## Catechol

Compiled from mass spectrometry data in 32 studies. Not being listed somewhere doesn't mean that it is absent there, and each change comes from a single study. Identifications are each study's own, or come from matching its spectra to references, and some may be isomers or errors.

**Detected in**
  urine (Homo sapiens) — 5 studies
  blood serum (Homo sapiens) — 3 studies
  cultured cells (Escherichia coli) — 2 studies
  saliva (Homo sapiens) — 2 studies
  feces (Homo sapiens) — 2 studies
  blood plasma (Mus musculus) — 2 studies
  feces (Mus musculus) — 2 studies
  blood plasma (Bos taurus) — 1 study
  uterine fluid (Bos taurus) — 1 study
  blood serum (Canis lupus familiaris) — 1 study
  blood plasma (Capra hircus) — 1 study
  milk (Capra hircus) — 1 study
  larva (Danio rerio) — 1 study
  fruit (Eriobotrya japonica) — 1 study
  blood plasma (Homo sapiens) — 1 study
  jejunum lumen (Homo sapiens) — 1 study
  intestinal lumen (Homo sapiens) — 1 study
  stool (Homo sapiens) — 1 study
  liver (Macaca fascicularis) — 1 study
  hepatic portal vein serum (Macaca fascicularis) — 1 study
  blood serum (Macaca fascicularis) — 1 study
  blood serum (Mus musculus with Citrobacter portucalensis) — 1 study
  blood serum (Mus musculus with Bacteroides thetaiotaomicron) — 1 study
  blood serum (Mus musculus with Clostridium sporogenes) — 1 study
  urine (Mus musculus) — 1 study
  urine (Mus musculus with Bacteroides thetaiotaomicron with Collinsella aerofaciens with Eubacterium rectale with Parabacteroides distasonis with Edwardsiella tarda) — 1 study
  urine (Mus musculus with Bacteroides thetaiotaomicron with Collinsella aerofaciens with Eubacterium rectale with Parabacteroides distasonis with Edwardsiella tarda with Clostridium sporogenes) — 1 study
  urine (Mus musculus with Bacteroides thetaiotaomicron) — 1 study
  urine (Mus musculus with Clostridium sporogenes) — 1 study
  urine (Mus musculus with Anaerostipes sp.) — 1 study
  urine (Mus musculus with Citrobacter portucalensis) — 1 study
  cecal contents (Mus musculus) — 1 study
  cecal contents (Mus musculus with Bacteroides thetaiotaomicron with Collinsella aerofaciens with Eubacterium rectale with Parabacteroides distasonis with Edwardsiella tarda) — 1 study
  cecal contents (Mus musculus with Bacteroides thetaiotaomicron with Collinsella aerofaciens with Eubacterium rectale with Parabacteroides distasonis with Edwardsiella tarda with Clostridium sporogenes) — 1 study
  cecal contents (Mus musculus with Bacteroides thetaiotaomicron) — 1 study
  cecal contents (Mus musculus with Clostridium sporogenes) — 1 study
  cecal contents (Mus musculus with Citrobacter portucalensis) — 1 study
  feces (Mus musculus with Bacteroides thetaiotaomicron with Collinsella aerofaciens with Eubacterium rectale with Parabacteroides distasonis with Edwardsiella tarda) — 1 study
  feces (Mus musculus with Bacteroides thetaiotaomicron with Collinsella aerofaciens with Eubacterium rectale with Parabacteroides distasonis with Edwardsiella tarda with Clostridium sporogenes) — 1 study
  feces (Mus musculus with Bacteroides thetaiotaomicron) — 1 study
  feces (Mus musculus with Clostridium sporogenes) — 1 study
  feces (Mus musculus with Citrobacter portucalensis) — 1 study
  blood serum (Mus musculus with Anaerostipes sp.) — 1 study
  leaf (Zea mays) — 1 study
  leaf (Zea mays with Cochliobolus heterostrophus) — 1 study
  feces (microbial community with Canis lupus familiaris) — 1 study

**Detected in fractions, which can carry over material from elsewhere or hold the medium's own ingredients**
  culture medium (Homo sapiens) — 1 study

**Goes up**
  acarbose vs control — plasma of mice — 2.8x (n=13)
  last week before death vs more than 12 weeks before death — urine of patients with lung cancer — 3.3x (n=25)
  2 weeks before death vs more than 12 weeks before death — urine of patients with lung cancer — 2x (n=18)

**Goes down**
  cows with metritis vs matched cows without metritis, on the day of metritis diagnosis — uterine fluid of Holstein dairy cows — 1.8x (n=52)